**KMO – Kynurenine 3-monooxygenase, Homo sapiens [O15229]**

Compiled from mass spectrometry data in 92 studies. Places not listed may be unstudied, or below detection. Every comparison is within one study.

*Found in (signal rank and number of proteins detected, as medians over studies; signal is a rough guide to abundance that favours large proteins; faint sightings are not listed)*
anterior lens capsule  rank 530 of 5500 (1 study)
kidney tubulointerstitium  rank 720 of 6800 (1 study)
kidney cortex  rank 610 of 4600 (2 studies, 440 to 780)
mammary xenograft tumor (Homo sapiens with Mus musculus)  rank 890 of 8300 (1 study)
Ewing sarcoma cells  rank 1000 of 7300 (1 study)
hepatocytes  rank 820 of 3500 (7 studies, 430 to 1000)
liver  rank 960 of 4700 (19 studies, middle half 830 to 1200)
primary hepatocytes  rank 1000 of 4900 (3 studies, 730 to 1200)
liver spheroids  rank 910 of 3700 (2 studies, 690 to 1100)
hepatocyte spheroids  rank 900 of 3200 (3 studies, 870 to 1200)
kidney  rank 970 of 3200 (7 studies, 690 to 2500)
A673 cells  rank 1400 of 6300 (1 study)
placenta  rank 900 of 2500 (1 study)
kidney tubules  rank 1300 of 5000 (1 study)
metastatic pancreatic ductal adenocarcinoma tumor  rank 1600 of 7000 (1 study)
Ewing sarcoma xenograft tumors (Homo sapiens with Mus musculus)  rank 1500 of 5600 (1 study)
placental villi (Homo sapiens with Zika virus)  rank 1100 of 3200 (1 study)
SK-BR-3 cells  rank 1200 of 3200 (1 study)
chorionic villi  rank 840 of 1500 (1 study)
OCI-Ly1 cells  rank 2100 of 7900 (1 study)
placental villi  rank 1400 of 3200 (1 study)
mature monocyte-derived dendritic cells (Homo sapiens with human herpesvirus 1)  rank 1800 of 3800 (1 study)
monocyte-derived macrophages  rank 2000 of 4300 (7 studies, 730 to 2700)
monocyte-derived mature dendritic cells (Homo sapiens with Human alphaherpesvirus 1)  rank 2000 of 3900 (1 study)
iPSC-derived macrophages  rank 2300 of 5300 (3 studies, 1500 to 3700)
macrophages  rank 2000 of 3600 (2 studies, 1900 to 2000)
monocyte-derived mature dendritic cells  rank 2100 of 3900 (1 study)
monocyte-derived mature dendritic cells (Homo sapiens with Human alphaherpesvirus 2)  rank 2100 of 3900 (1 study)
mature monocyte-derived dendritic cells (Homo sapiens with human herpesvirus 2)  rank 2100 of 3800 (1 study)
mature monocyte-derived dendritic cells  rank 2100 of 3800 (1 study)
BT-20 cells  rank 2700 of 6000 (2 studies, 2600 to 2800)
bronchoalveolar lavage fluid  rank 2400 of 4600 (1 study)
chronic lymphocytic leukemia cells  rank 2400 of 4000 (2 studies, 1900 to 2900)
breast tumor  rank 3100 of 6700 (1 study)
T47D cells  rank 2900 of 5600 (1 study)
MDA-MB-468 cells  rank 3100 of 6200 (2 studies, 2300 to 3900)
embryoid bodies  rank 4400 of 9000 (1 study)
RC-K8 cells  rank 4200 of 7800 (1 study)
hepatic stellate cells  rank 3800 of 6400 (1 study)
tonsil  rank 3500 of 5000 (1 study)
pleura  rank 3700 of 5500 (1 study)
BT-474 cells  rank 5000 of 7700 (2 studies, 3200 to 6900)
microglia  rank 4900 of 7200 (1 study)

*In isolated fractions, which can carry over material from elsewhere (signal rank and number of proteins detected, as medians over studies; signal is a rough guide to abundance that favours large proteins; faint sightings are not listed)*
liver, low-speed pellet  rank 580 of 3600 (1 study)
liver, microsomes  rank 640 of 3800 (1 study)

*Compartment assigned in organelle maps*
mitochondrion  NCI-H1568 cells, NCI-H1975 cells, NCI-H727 cells

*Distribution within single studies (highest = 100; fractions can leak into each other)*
bone cancer cell lines 100, kidney cancer cell lines 64, upper aerodigestive tract cancer cell lines 33, breast cancer cell lines 20, down to endometrium cancer cell lines 11
SUM149PT cells 100, HCC1419 cells 81, HCC38 cells 66, HCC1143 cells 41, down to MDA-MB-157 cells 19
MDA-MB-453 cells 100, HCC2157 cells 43, MDA-MB-468 cells 27, BT-549 cells 22, down to HCC1599 cells 16
hepatocytes 100, Kupffer cells 5, hepatic stellate cells 1
embryoid bodies 100, foreskin fibroblasts 23, embryonic stem cells 22
380 cells 100, MN-60 cells 95, Kasumi-10 cells 55, Kasumi-2 cells 53, down to A3 cells 1

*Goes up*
embryoid body differentiation vs undifferentiated stem cells — embryoid bodies differentiated from human H9 embryonic stem cells vs human H9 embryonic stem cells — 4.1-fold (n=3)
doxycycline-induced EWSR1-ERG knockdown vs untreated — human EW-3 Ewing sarcoma cells with doxycycline-inducible EWSR1-ERG shRNA — 1.7-fold (n=3)
1000 nM PTN vs untreated — human iPSC-derived microglia-like cells — 2.7-fold (n=4)
hepatocellular carcinoma vs intrahepatic cholangiocarcinoma on normal liver — fresh-frozen tumour tissue from patients with liver or bile duct cancers — 7.5-fold (n=6)
M2a vs M1 polarization, both in 2D culture — human macrophages cultured on type I collagen — 3.4-fold (n=2)
M1 polarization (LPS + IFN-gamma) vs M2 polarization (IL-4 + IL-13) — in vitro polarized macrophages derived from blood monocytes of healthy donors — 2.1-fold (n=3)
CAF-induced MDSC vs immature dendritic cells — monocyte-derived myeloid cells from healthy human blood donors — 4.3-fold (n=3)
compound T (48 h) vs DMSO — human PC3 cells — 1.9-fold (n=3)
temozolomide for 6 days vs untreated — human U251 glioblastoma cells under continuous temozolomide treatment — 1.7-fold (n=5)
temozolomide for 10 days vs untreated — human U251 glioblastoma cells under continuous temozolomide treatment — 1.8-fold (n=5)

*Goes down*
doxycycline-induced EWSR1-FLI1 knockdown vs untreated — human A673 Ewing sarcoma cells with doxycycline-inducible EWSR1-FLI1 shRNA — 2.7-fold (n=3)
EBV infection (2 days) vs uninfected — primary B cells isolated from human peripheral blood and cultured — 1.4-fold (n=3)
EBV infection (4 days) vs uninfected — primary B cells isolated from human peripheral blood and cultured — 2.8-fold (n=3)
EBV infection (7 days) vs uninfected — primary B cells isolated from human peripheral blood and cultured — 3.6-fold (n=3)
EBV infection (14 days) vs uninfected — primary B cells isolated from human peripheral blood and cultured — 5.2-fold (n=3)
EBV infection (28 days) vs uninfected — primary B cells isolated from human peripheral blood and cultured — 4.9-fold (n=3)
chromophobe renal cell carcinoma tumour vs adjacent healthy kidney tissue — adjacent non-tumour kidney tissue from patients with chromophobe renal cell carcinoma — quantified only in healthy kidney (n=10)
hepatocellular carcinoma tumor vs adjacent non-tumor tissue — liver tissue from patients with hepatocellular carcinoma — 9.1-fold (n=124)
hepatocellular carcinoma tumor vs matched adjacent non-tumor tissue — liver tissue of hepatocellular carcinoma patients — 3.2-fold (n=8)
lymphocyte-rich hepatocellular carcinoma vs adjacent normal tissue — formalin-fixed paraffin-embedded liver tissue from patients with hepatocellular carcinoma — 2.3-fold (n=13)
hepatocellular carcinoma tumor vs adjacent non-tumorous liver — immune cell-depleted cell pellets (tumor, hepatocyte and stromal cells) from liver tissue of patients with hepatocellular carcinoma — 3.9-fold (n=29)
severe alcohol-related hepatitis vs healthy liver — RIPA-soluble protein fraction of human liver tissue — 1.9-fold (n=11)
severe alcohol-related hepatitis vs alcohol-related cirrhosis — RIPA-soluble protein fraction of human liver tissue — 1.6-fold (n=12)
interferon gamma (M1 polarisation) vs M-CSF-only control — surface proteins of human monocyte-derived macrophages differentiated in culture from CD14+ blood monocytes — 2.9-fold (n=2)
M2a (M-CSF, then IL-4 and IL-13) vs M1 (GM-CSF, then LPS and IFN-γ) — primary human monocyte-derived macrophages differentiated in vitro from blood CD14+ monocytes — 8.8-fold (n=4)
M2c (M-CSF, then IL-10) vs M1 (GM-CSF, then LPS and IFN-γ) — primary human monocyte-derived macrophages differentiated in vitro from blood CD14+ monocytes — 7.6-fold (n=4)
RMC-7977 (168 h) vs DMSO — human PANC-1 pancreatic cancer cells — 2.2-fold (n=3)

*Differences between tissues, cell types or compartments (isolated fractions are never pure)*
hepatic stellate cells vs hepatocytes — Homo sapiens — 80-fold lower (n=3)
liver sinusoidal endothelial cells vs hepatocytes — Homo sapiens — quantified only in Hepatocytes (n=3)